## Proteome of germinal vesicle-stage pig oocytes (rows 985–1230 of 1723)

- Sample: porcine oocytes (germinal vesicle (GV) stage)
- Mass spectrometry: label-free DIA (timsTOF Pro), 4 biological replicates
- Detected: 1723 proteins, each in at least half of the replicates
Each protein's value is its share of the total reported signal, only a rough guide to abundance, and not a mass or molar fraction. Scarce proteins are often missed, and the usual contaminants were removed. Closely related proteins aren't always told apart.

| Gene or accession | Accession | Protein | Share (%) | Found in |
| --- | --- | --- | --- | --- |
| CKB | A0A4X1TS58 | creatine kinase | 0.018 | 4/4 |
| A0A480IL98 | A0A480IL98 | 26S protease regulatory subunit 8 isoform X2 | 0.018 | 3/4 |
| PIGK | A0A287AE97 | GPI-anchor transamidase | 0.018 | 3/4 |
| SKA1 | A0A287B4C8 | Spindle and kinetochore-associated protein 1 | 0.018 | 3/4 |
| CDC37 | A0A4X1V502 | Hsp90 co-chaperone Cdc37 | 0.018 | 4/4 |
| PSMD4 | A0A288CG47 | 26S proteasome non-ATPase regulatory subunit 4 | 0.018 | 3/4 |
| COQ3 | A0A287B6T3 | Ubiquinone biosynthesis O-methyltransferase, mitochondrial | 0.018 | 3/4 |
| LOC110261249 | A0A287B5D7 | Synoviolin 1 | 0.018 | 3/4 |
| PGAM1 | A0A287AJQ2 | Phosphoglycerate mutase | 0.018 | 4/4 |
| EFL1 | A0A4X1UNF4 | Elongation factor like GTPase 1 | 0.018 | 3/4 |
| IARS1 | A0A287A4W5 | isoleucine--tRNA ligase | 0.018 | 3/4 |
| RACGAP1 | A0A4X1WCI9 | Rac GTPase activating protein 1 | 0.018 | 3/4 |
| NDUFB4 | A0A287BPW8 | NADH dehydrogenase [ubiquinone] 1 beta subcomplex subunit 4 | 0.018 | 3/4 |
| PDK3 | A0A0B8RVM3 | Protein-serine/threonine kinase | 0.018 | 4/4 |
| A0A480TFI2 | A0A480TFI2 | Exportin-6 isoform 2 | 0.018 | 3/4 |
| ESRP1 | A0A286ZQA9 | Epithelial splicing regulatory protein 1 | 0.018 | 3/4 |
| PFKL | A0A286ZZL7 | ATP-dependent 6-phosphofructokinase | 0.018 | 4/4 |
| COTL1 | A0A287AJU1 | Coactosin like F-actin binding protein 1 | 0.018 | 4/4 |
| A0A480ISV2 | A0A480ISV2 | UDP-glucose:glycoprotein glucosyltransferase 2 | 0.018 | 3/4 |
| ELAVL2 | A0A286ZPK8 | ELAV-like protein | 0.018 | 3/4 |
| A0A4X1U0J7 | A0A4X1U0J7 | Leucine-rich repeat-containing protein 59 | 0.018 | 3/4 |
| HSD17B11 | A0A286ZPN7 | Hydroxysteroid 17-beta dehydrogenase 13 | 0.018 | 4/4 |
| LOC100622246 | A0A4X1TQT9 | Carbonyl reductase (NADPH) | 0.018 | 3/4 |
| CKAP5 | A0A287AK10 | Cytoskeleton associated protein 5 | 0.018 | 4/4 |
| A0A481CHG8 | A0A481CHG8 | Platelet-activating factor acetylhydrolase IB subunit gamma | 0.018 | 3/4 |
| YTHDF2 | A0A5G2R4W5 | YTH N6-methyladenosine RNA binding protein 2 | 0.018 | 4/4 |
| PRKAR2B | A0A286ZNQ7 | Protein kinase cAMP-dependent type II regulatory subunit beta | 0.018 | 3/4 |
| FAM213B | A0A1B1V5U4 | Prostamide/prostaglandin F synthase | 0.018 | 3/4 |
| A0A480X6B4 | A0A480X6B4 | Prolactin regulatory element-binding protein | 0.018 | 3/4 |
| ATP5PO | A0A2C9F3A3 | ATP synthase subunit O, mitochondrial | 0.018 | 3/4 |
| DYNC1I1 | A0A286ZMQ6 | Dynein cytoplasmic 1 intermediate chain 1 | 0.018 | 4/4 |
| A0A480V5Z8 | A0A480V5Z8 | Splicing factor 3B subunit 3 | 0.018 | 4/4 |
| SLIRP | A0A4X1T454 | RRM domain-containing protein | 0.018 | 2/4 |
| PEX5 | A0A287ADM4 | Peroxisomal targeting signal 1 receptor | 0.018 | 3/4 |
| ATP2B1 | A0A0B8S0B7 | Calcium-transporting ATPase | 0.018 | 4/4 |
| A0A4X1T9H3 | A0A4X1T9H3 | COP9 signalosome complex subunit 8 | 0.018 | 4/4 |
| PM20D1 | A0A287ATK9 | N-fatty-acyl-amino acid synthase/hydrolase PM20D1 | 0.018 | 4/4 |
| ILF2 | A0A4X1W191 | Interleukin enhancer binding factor 2 | 0.018 | 4/4 |
| PRUNE | A0A0B8RZ88 | Prune exopolyphosphatase | 0.018 | 3/4 |
| IDE | A0A0B8RVT7 | Insulin-degrading enzyme | 0.018 | 3/4 |
| SF3B1 | A0A0B8RVI6 | SF3B1 protein | 0.018 | 3/4 |
| FSCN1 | A0A4X1TNB7 | Fascin | 0.018 | 4/4 |
| RNH1 | A0A5S6HM99 | Ribonuclease inhibitor | 0.018 | 3/4 |
| UAP1L1 | A0A287AAG0 | UDP-N-acetylglucosamine pyrophosphorylase 1 like 1 | 0.018 | 3/4 |
| HSPA4L | A0A286ZIK8 | Heat shock protein family A (Hsp70) member 4 like | 0.018 | 4/4 |
| SEPTIN2 | A0A286ZRC8 | Septin-2 | 0.017 | 3/4 |
| GGH | A0A286ZMB2 | folate gamma-glutamyl hydrolase | 0.017 | 4/4 |
| TNPO1 | A0A287ATU4 | Transportin 1 | 0.017 | 4/4 |
| A0A480L6S0 | A0A480L6S0 | Microtubule-actin cross-linking factor 1 isoform X28 | 0.017 | 3/4 |
| NRXN2 | A0A4X1VAS0 | Neurexin 2 | 0.017 | 2/4 |
| ARPC2 | A0A287A1D1 | Arp2/3 complex 34 kDa subunit | 0.017 | 2/4 |
| ST13 | A0A0B8RVG5 | Suppression of tumorigenicity 13 (Colon carcinoma) (Hsp70 interacting protein) | 0.017 | 2/4 |
| PTPA | A0A287ARC8 | Serine/threonine-protein phosphatase 2A activator | 0.017 | 4/4 |
| ANXA2 | A0A4X1TPP0 | Annexin | 0.017 | 4/4 |
| A0A480EJB5 | A0A480EJB5 | Triokinase/FMN cyclase | 0.017 | 3/4 |
| ZNRD2 | A0A4X1USL4 | Zinc ribbon domain containing 2 | 0.017 | 3/4 |
| PFN1 | A0A4X1UWL6 | Profilin | 0.017 | 4/4 |
| A0A480JNQ7 | A0A480JNQ7 | Zygote arrest protein 1 | 0.017 | 2/4 |
| MAPRE1 | A0A4X1SZV0 | Microtubule-associated protein RP/EB family member 1 | 0.017 | 3/4 |
| POLR2H | A0A4X1ULF2 | DNA-directed RNA polymerases I, II, and III subunit RPABC3 | 0.017 | 3/4 |
| FLAD1 | A0A286ZN22 | FAD synthase | 0.017 | 3/4 |
| A0A481BCV8 | A0A481BCV8 | ATP-dependent RNA helicase DDX1 | 0.017 | 4/4 |
| A0A4X1VUZ3 | A0A4X1VUZ3 | Insulin like growth factor 2 receptor | 0.017 | 4/4 |
| A0A480N646 | A0A480N646 | Synaptojanin-2-binding protein | 0.017 | 2/4 |
| MYO5B | A0A287B669 | Myosin VB | 0.017 | 4/4 |
| PIK3R4 | A0A286ZUN7 | non-specific serine/threonine protein kinase | 0.017 | 3/4 |
| MRPS36 | A0A287B719 | Mitochondrial ribosomal protein S36 | 0.017 | 3/4 |
| MTMR12 | A0A287AS86 | Myotubularin-related protein 12 | 0.017 | 3/4 |
| SEPTIN11 | A0A173G6G6 | Septin | 0.017 | 4/4 |
| VPS13C | A0A287A1F0 | Vacuolar protein sorting 13 homolog C | 0.017 | 3/4 |
| GYG1 | A0A286ZUI9 | Glycogenin 1 | 0.017 | 2/4 |
| ACSF3 | A0A286ZYB0 | Acyl-CoA synthetase family member 3 | 0.017 | 4/4 |
| PPP2CA | A0A1B2TT50 | Serine/threonine-protein phosphatase | 0.017 | 3/4 |
| PPM1E | A0A8D1ZAL0 | Protein phosphatase, Mg2+/Mn2+ dependent 1E | 0.017 | 3/4 |
| A0A480PNK1 | A0A480PNK1 | 26S proteasome non-ATPase regulatory subunit 5 | 0.017 | 4/4 |
| UGGT1 | A0A287B9Y1 | UDP-glucose glycoprotein glucosyltransferase 1 | 0.017 | 3/4 |
| ACTR1A | A0A287A059 | Actin related protein 1A | 0.017 | 3/4 |
| MAP1B | A0A286ZJQ4 | Microtubule associated protein 1B | 0.017 | 4/4 |
| ERLIN2 | A0A287BPU3 | Erlin | 0.017 | 4/4 |
| DDAH2 | A0A0D5CDB2 | dimethylargininase | 0.017 | 3/4 |
| DGAT1 | A0A286ZKB2 | O-acyltransferase | 0.017 | 3/4 |
| PDE12 | A0A4X1VM01 | Phosphodiesterase 12 | 0.017 | 3/4 |
| REXO2 | A0A286ZIZ9 | Oligoribonuclease, mitochondrial | 0.017 | 4/4 |
| IQGAP1 | A0A4X1UF40 | IQ motif containing GTPase activating protein 1 | 0.017 | 3/4 |
| GUK1 | A0A287B3G4 | guanylate kinase | 0.016 | 4/4 |
| A0A480Q815 | A0A480Q815 | Xaa-Pro aminopeptidase 1 isoform 9 | 0.016 | 3/4 |
| ASAP1 | A0A287B2W2 | Arf-GAP with SH3 domain, ANK repeat and PH domain-containing protein 1 isoform 1 | 0.016 | 3/4 |
| MMS19 | A0A287A0G6 | MMS19 nucleotide excision repair protein | 0.016 | 3/4 |
| A0A480WZY0 | A0A480WZY0 | Trans-1,2-dihydrobenzene-1,2-diol dehydrogenase | 0.016 | 3/4 |
| NUB1 | A0A0B8RTF0 | Negative regulator of ubiquitin-like proteins 1 | 0.016 | 4/4 |
| SEL1L | A0A287A3J4 | SEL1L adaptor subunit of ERAD E3 ubiquitin ligase | 0.016 | 3/4 |
| A0A480IKE4 | A0A480IKE4 | Xaa-Pro dipeptidase | 0.016 | 3/4 |
| ISOC1 | A0A4X1UG14 | Isochorismatase domain containing 1 | 0.016 | 4/4 |
| A0A480NSG5 | A0A480NSG5 | Catenin alpha-1 isoform 1 | 0.016 | 3/4 |
| ATP5C1 | A0A0B8RW24 | ATP synthase subunit gamma | 0.016 | 2/4 |
| HSPBP1 | A0A287A5U7 | HSPA (Hsp70) binding protein 1 | 0.016 | 3/4 |
| NAP1L1 | A0A287AD09 | Nucleosome assembly protein 1 like 1 | 0.016 | 3/4 |
| EIF3L | A0A287AL05 | Eukaryotic translation initiation factor 3 subunit L | 0.016 | 3/4 |
| A0A4X1VMM3 | A0A4X1VMM3 | CN hydrolase domain-containing protein | 0.016 | 4/4 |
| A0A4X1VRJ0 | A0A4X1VRJ0 | Connector enhancer of kinase suppressor of ras 1 | 0.016 | 3/4 |
| CDK1 | A0A287A6N5 | Cyclin dependent kinase 1 | 0.016 | 3/4 |
| A0A4X1SXN8 | A0A4X1SXN8 | GLOBIN domain-containing protein | 0.016 | 3/4 |
| A0A480J422 | A0A480J422 | Dihydropyrimidinase | 0.016 | 3/4 |
| LSS | A0A4X1T3J6 | Terpene cyclase/mutase family member | 0.016 | 4/4 |
| LOC100127131 | A0A4X1W772 | Tubulin alpha chain | 0.016 | 3/4 |
| MUT | A0A0B8S047 | Methylmalonyl-CoA mutase, mitochondrial | 0.016 | 3/4 |
| GATD3 | A0A287ANM8 | Glutamine amidotransferase class 1 domain containing 3 | 0.016 | 3/4 |
| A0A4X1UTH9 | A0A4X1UTH9 | Isovaleryl-CoA dehydrogenase, mitochondrial | 0.016 | 3/4 |
| RMDN1 | A0A286ZK35 | Regulator of microtubule dynamics 1 | 0.016 | 4/4 |
| RABGAP1 | A0A0B8RTB3 | RAB GTPase activating protein 1 | 0.016 | 3/4 |
| YARS1 | A0A4X1VTE1 | Tyrosine--tRNA ligase | 0.016 | 4/4 |
| A0A481BC81 | A0A481BC81 | ribose-5-phosphate isomerase | 0.016 | 2/4 |
| DCXR | A0A286ZQ44 | Dicarbonyl and L-xylulose reductase | 0.016 | 3/4 |
| SIRT5 | A0A287AF07 | NAD-dependent protein deacylase sirtuin-5, mitochondrial | 0.016 | 3/4 |
| SAE1 | A0A287AQE1 | SUMO1 activating enzyme subunit 1 | 0.015 | 4/4 |
| A0A480IR13 | A0A480IR13 | Neuroblastoma-amplified sequence | 0.015 | 3/4 |
| STK39 | A0A4X1VGK4 | non-specific serine/threonine protein kinase | 0.015 | 4/4 |
| PRPSAP2 | A0A286ZL27 | Phosphoribosyl pyrophosphate synthetase associated protein 2 | 0.015 | 4/4 |
| AMPD2 | A0A286ZLH5 | AMP deaminase | 0.015 | 3/4 |
| MTMR14 | A0A287AG95 | Myotubularin related protein 14 | 0.015 | 4/4 |
| AP2M1 | A0A0B8RTX5 | AP-2 complex subunit mu | 0.015 | 3/4 |
| RPS5 | A0A287AEM2 | 40S ribosomal protein S5 | 0.015 | 4/4 |
| SNCA | A0A4X1U7N2 | Alpha-synuclein | 0.015 | 4/4 |
| AARS | A0A8D0NQI5 | Alanine--tRNA ligase | 0.015 | 4/4 |
| A0A480J0T1 | A0A480J0T1 | Serine protease HTRA1 | 0.015 | 4/4 |
| CTNND1 | A0A287ACZ3 | Catenin delta 1 | 0.015 | 2/4 |
| TF | A0A288CFV5 | Serotransferrin | 0.015 | 4/4 |
| CD2AP | A0A4X1V0H4 | CD2 associated protein | 0.015 | 3/4 |
| DNAJC7 | A0A287B3M2 | DnaJ heat shock protein family (Hsp40) member C7 | 0.015 | 3/4 |
| PELP1 | A0A4X1UV05 | Proline, glutamate and leucine rich protein 1 | 0.015 | 3/4 |
| TOMM70 | A0A287BND4 | Translocase of outer mitochondrial membrane 70 | 0.015 | 3/4 |
| A0A8D1N1G8 | A0A8D1N1G8 | S-formylglutathione hydrolase | 0.015 | 3/4 |
| RUSC1 | A0A287AWX3 | Farnesyl diphosphate synthase | 0.015 | 4/4 |
| ACLY | A0A0B8RW53 | ATP-citrate synthase | 0.015 | 3/4 |
| SPG7 | A0A286ZIW3 | SPG7 matrix AAA peptidase subunit, paraplegin | 0.015 | 3/4 |
| A0A480K5K0 | A0A480K5K0 | Cullin-5 | 0.015 | 3/4 |
| ACAD10 | A0A287AET3 | Acyl-CoA dehydrogenase family member 10 | 0.015 | 3/4 |
| A0A480K8W2 | A0A480K8W2 | Metaxin-2 isoform 1 | 0.015 | 3/4 |
| OVCH1 | A0A287A1N1 | Ovochymase 1 | 0.015 | 3/4 |
| A0A4X1UWI7 | A0A4X1UWI7 | Armadillo repeat-containing protein 1 | 0.015 | 3/4 |
| PSMB4 | A0A287B088 | Proteasome subunit beta | 0.015 | 2/4 |
| UFL1 | A0A287AKP6 | E3 UFM1-protein ligase 1 | 0.015 | 3/4 |
| TOLLIP | A0A287A3T1 | Toll interacting protein | 0.015 | 3/4 |
| FBXO10 | A0A4X1V9I2 | F-box protein 10 | 0.015 | 4/4 |
| SARS1 | A0A287BJI6 | serine--tRNA ligase | 0.014 | 3/4 |
| HIBCH | A0A286ZQD0 | 3-hydroxyisobutyryl-CoA hydrolase | 0.014 | 4/4 |
| RMDN3 | A0A287BBC9 | Regulator of microtubule dynamics 3 | 0.014 | 3/4 |
| SGTA | A0A287A1V6 | Small glutamine rich tetratricopeptide repeat co-chaperone alpha | 0.014 | 3/4 |
| A0A8D0M882 | A0A8D0M882 | Ras-related protein Rab-4 | 0.014 | 3/4 |
| A0A480X3Z1 | A0A480X3Z1 | Ubiquitin carboxyl-terminal hydrolase | 0.014 | 4/4 |
| PNPT1 | A0A287AMV5 | polyribonucleotide nucleotidyltransferase | 0.014 | 3/4 |
| FMR1 | A0A4X1SU73 | FMRP translational regulator 1 | 0.014 | 4/4 |
| A0A480I1E8 | A0A480I1E8 | procollagen-lysine 5-dioxygenase | 0.014 | 4/4 |
| KNTC1 | A0A287AML8 | Kinetochore associated 1 | 0.014 | 3/4 |
| RCN2 | A0A4X1TWE4 | Reticulocalbin-2 | 0.014 | 3/4 |
| LRRC40 | A0A287AS56 | Leucine rich repeat containing 40 | 0.014 | 3/4 |
| ITGA10 | A0A4X1SK70 | Integrin subunit alpha 10 | 0.014 | 3/4 |
| HAUS4 | A0A286ZTR9 | HAUS augmin like complex subunit 4 | 0.014 | 3/4 |
| RPA1 | A0A480KQ60 | Replication protein A subunit | 0.014 | 3/4 |
| GOT1 | A0A1B2TT55 | Aspartate aminotransferase | 0.014 | 4/4 |
| AKAP10 | A0A287AAS3 | A-kinase anchor protein 10, mitochondrial | 0.014 | 3/4 |
| FIS1 | A0A287ADK7 | Mitochondrial fission 1 protein | 0.014 | 4/4 |
| COPS5 | A0A287A976 | COP9 signalosome subunit 5 | 0.014 | 2/4 |
| C1H15orf48 | A0A4X1SDB3 | Chromosome 1 C15orf48 homolog | 0.014 | 4/4 |
| A0A480WUB9 | A0A480WUB9 | Malic enzyme | 0.014 | 3/4 |
| DHRS4 | A0A2C9F352 | Dehydrogenase/reductase SDR family member 4 | 0.014 | 3/4 |
| AP1G1 | A0A4X1SLQ9 | AP-1 complex subunit gamma | 0.014 | 3/4 |
| BROX | A0A287AAM4 | BRO1 domain-containing protein BROX | 0.014 | 3/4 |
| DAGLB | A0A287BEQ4 | sn-1-specific diacylglycerol lipase | 0.014 | 3/4 |
| TTC17 | A0A0B8RZ12 | Tetratricopeptide repeat domain 17 | 0.014 | 3/4 |
| ERMP1 | A0A4X1W2V5 | Endoplasmic reticulum metallopeptidase 1 | 0.014 | 4/4 |
| NUP214 | A0A286ZRF2 | Nucleoporin 214 | 0.013 | 4/4 |
| ANP32A | A0A4X1T6H6 | Acidic nuclear phosphoprotein 32 family member A | 0.013 | 4/4 |
| A0A4X1VZH6 | A0A4X1VZH6 | Metaxin 1 | 0.013 | 4/4 |
| ELOC | A0A287B950 | Elongin-C | 0.013 | 2/4 |
| UFC1 | A0A287B191 | Ubiquitin-fold modifier-conjugating enzyme 1 | 0.013 | 3/4 |
| TAGLN | A0A286ZT82 | Transgelin | 0.013 | 3/4 |
| PPIL3 | A0A4X1VBG1 | Peptidyl-prolyl cis-trans isomerase | 0.013 | 4/4 |
| CAPZB | A0A287AP52 | F-actin-capping protein subunit beta | 0.013 | 4/4 |
| MAPRE2 | A0A287AD49 | Microtubule-associated protein RP/EB family member 2 | 0.013 | 3/4 |
| A0A480YYF0 | A0A480YYF0 | Rab3 GTPase-activating protein catalytic subunit | 0.013 | 3/4 |
| A0A480HT78 | A0A480HT78 | AP-2 complex subunit alpha | 0.013 | 3/4 |
| TBCA | A0A4X1SXX4 | Tubulin-specific chaperone A | 0.013 | 3/4 |
| TRAPPC8 | A0A287A791 | Trafficking protein particle complex subunit 8 | 0.013 | 3/4 |
| RRAGA | A0A4X1WBE4 | Ras-related GTP-binding protein | 0.013 | 3/4 |
| A0A8D1A476 | A0A8D1A476 | Stress-70 protein, mitochondrial | 0.013 | 3/4 |
| A0A480MCC2 | A0A480MCC2 | Phosphatidate cytidylyltransferase, mitochondrial | 0.013 | 3/4 |
| A0A480JU53 | A0A480JU53 | A-kinase anchor protein 1, mitochondrial | 0.013 | 3/4 |
| MCM6 | A0A287AR84 | DNA replication licensing factor MCM6 | 0.013 | 3/4 |
| PLAA | A0A0B8RTC9 | Phospholipase A2-activating protein | 0.013 | 4/4 |
| SLC25A36 | A0A4X1TCC9 | Solute carrier family 25 member 36 | 0.013 | 2/4 |
| RPS8 | A0A4X1W9D1 | 40S ribosomal protein S8 | 0.013 | 3/4 |
| A0A480NU83 | A0A480NU83 | coproporphyrinogen oxidase | 0.013 | 3/4 |
| PSMD12 | A0A480SMR6 | 26S proteasome non-ATPase regulatory subunit 12 | 0.013 | 3/4 |
| SEC31B | A0A287AE12 | SEC31 homolog B, COPII coat complex component | 0.013 | 2/4 |
| A0A4X1UUB1 | A0A4X1UUB1 | Destrin | 0.013 | 4/4 |
| HINT2 | A0A4X1VTQ0 | Histidine triad nucleotide binding protein 2 | 0.013 | 3/4 |
| SEC23A | A0A287AP11 | Protein transport protein SEC23 | 0.013 | 3/4 |
| DDX42 | A0A0B8RVY5 | RNA helicase | 0.013 | 3/4 |
| A0A480Q345 | A0A480Q345 | Adenylosuccinate lyase | 0.013 | 3/4 |
| DNAJB1 | A0A287A6X0 | DnaJ heat shock protein family (Hsp40) member B1 | 0.013 | 3/4 |
| DARS1 | A0A286ZYS2 | Aspartate--tRNA ligase, cytoplasmic | 0.013 | 3/4 |
| HENMT1 | A0A480TM63 | Small RNA 2'-O-methyltransferase | 0.013 | 4/4 |
| SHTN1 | A0A287AB42 | Shootin-1 | 0.013 | 3/4 |
| EML4 | A0A287AHD3 | EMAP like 4 | 0.013 | 3/4 |
| SMYD5 | A0A286ZK25 | Histone-lysine N-trimethyltransferase SMYD5 | 0.013 | 3/4 |
| TCP11L1 | A0A4X1SSJ1 | T-complex 11 like 1 | 0.013 | 4/4 |
| TM9SF4 | A0A287BSC9 | Transmembrane 9 superfamily member | 0.013 | 4/4 |
| MAL2 | A0A4X1T956 | MARVEL domain-containing protein | 0.013 | 3/4 |
| LRRC47 | A0A287AYY7 | Leucine rich repeat containing 47 | 0.013 | 4/4 |
| GNB1 | A0A0B8RZJ8 | Guanine nucleotide binding protein (G protein), beta polypeptide 1 | 0.013 | 4/4 |
| SEC63 | A0A286ZNJ7 | SEC63 homolog, protein translocation regulator | 0.012 | 4/4 |
| GMPPA | A0A140TAL0 | Mannose-1-phosphate guanyltransferase alpha | 0.012 | 4/4 |
| MYO1C | A0A286ZL61 | Myosin IC | 0.012 | 3/4 |
| ACTR10 | A0A4X1WCZ5 | Actin related protein 10 | 0.012 | 4/4 |
| DNAJB11 | A0A4X1UCP3 | DnaJ heat shock protein family (Hsp40) member B11 | 0.012 | 3/4 |
| TMEM245 | A0A287A839 | Transmembrane protein 245 | 0.012 | 4/4 |
| UQCRB | A0A286ZPR8 | Ubiquinol-cytochrome c reductase binding protein | 0.012 | 3/4 |
| ITIH4 | A0A286ZN24 | Inter-alpha-trypsin inhibitor heavy chain H4 | 0.012 | 4/4 |
| COQ9 | A0A287AT07 | Ubiquinone biosynthesis protein | 0.012 | 4/4 |
| YIPF7 | A0A4X1UI84 | Glucosamine-6-phosphate isomerase | 0.012 | 3/4 |
| RAB24 | A0A287AAU9 | RAB24, member RAS onco family | 0.012 | 4/4 |
| RIGI | A0A287AMJ0 | RNA helicase | 0.012 | 4/4 |
| ILVBL | A0A286ZIW5 | 2-hydroxyacyl-CoA lyase 2 | 0.012 | 3/4 |
| ITGAD | A0A286ZTM0 | Integrin subunit alpha D | 0.012 | 3/4 |
| SCFD2 | A0A4X1U9M9 | Sec1 family domain-containing protein 2 | 0.012 | 2/4 |
| SPECC1L | A0A286ZN90 | Cytospin-A | 0.012 | 3/4 |
| CUL4B | A0A0B8RVZ1 | Cullin 4B | 0.012 | 3/4 |
| RPS7 | A0A287A9Y6 | 40S ribosomal protein S7 | 0.012 | 4/4 |
| CHKB | A0A4X1UHD4 | Choline/ethanolamine kinase | 0.012 | 3/4 |
| NDE1 | A0A287AZB1 | NudE neurodevelopment protein 1 | 0.012 | 3/4 |
| MAPK8 | A0A287BES1 | Stress-activated protein kinase JNK | 0.012 | 2/4 |
| MICAL1 | A0A287BHJ8 | F-actin monooxygenase | 0.012 | 3/4 |
| A0A4X1V755 | A0A4X1V755 | RAD50-interacting protein 1 | 0.012 | 3/4 |
| AURKC | A0A4X1UBH3 | Aurora kinase | 0.012 | 3/4 |
| IDH3G | A0A287A9X1 | Isocitrate dehydrogenase | 0.012 | 2/4 |
| SERBP1 | A0A0B8RT83 | SERPINE1 mRNA binding protein 1 | 0.012 | 3/4 |
| PITRM1 | A0A287A0U2 | Presequence protease, mitochondrial | 0.012 | 2/4 |
| A0A480TDX0 | A0A480TDX0 | Protein FAM98A isoform 1 | 0.012 | 3/4 |
| ATP6V1C1 | A0A287AXI2 | V-type proton ATPase subunit C | 0.012 | 4/4 |
| A0A480S1V9 | A0A480S1V9 | Protein ABHD11 isoform 1 | 0.012 | 2/4 |
| DHX36 | A0A4X1SRG6 | RNA helicase | 0.012 | 4/4 |
| CRYBB3 | A0A4X1SM32 | Beta-crystallin B3 | 0.012 | 3/4 |
| AGPS | A0A286ZP15 | Alkylglycerone-phosphate synthase | 0.012 | 3/4 |
| LOC100154179 | A0A287A4E1 | Golgi pH regulator A isoform 1 | 0.012 | 2/4 |
| SERHL2 | A0A287AJ52 | Serine hydrolase like 2 | 0.012 | 2/4 |